Pseudomonas aeruginosa PA4955, HDOD domain-containing protein

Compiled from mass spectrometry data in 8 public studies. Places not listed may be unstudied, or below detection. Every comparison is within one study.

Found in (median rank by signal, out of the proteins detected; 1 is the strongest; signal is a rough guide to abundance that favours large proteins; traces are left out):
cultured cells (Pseudomonas aeruginosa with Pseudomonas phage WCHPA-P1)	rank 1400 of 3400 (1 study)
cultured cells	rank 1800 of 3800 (5 studies, 1700 to 2200)
cultured cells (Pseudomonas aeruginosa with Pseudomonas phage phiKZ)	rank 2300 of 3300 (1 study)

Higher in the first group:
oxaborole-resistant mutant 5 vs wild type [Pseudomonas aeruginosa cultured in LB medium to early stationary phase]: 1.6-fold (n=4)
oxaborole-resistant mutant 7 vs wild type [Pseudomonas aeruginosa cultured in LB medium to early stationary phase]: 1.7-fold (n=4)

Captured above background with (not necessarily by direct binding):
heme probe IW39 vs DMSO, cells grown in LB medium [probe-labelled, biotin-enriched proteins from Pseudomonas aeruginosa PAO1 cells]: 3.1-fold (n=4)
heme probe IW39 vs DMSO, cells grown in minimal medium [probe-labelled, biotin-enriched proteins from Pseudomonas aeruginosa PAO1 cells]: 3.9-fold (n=4)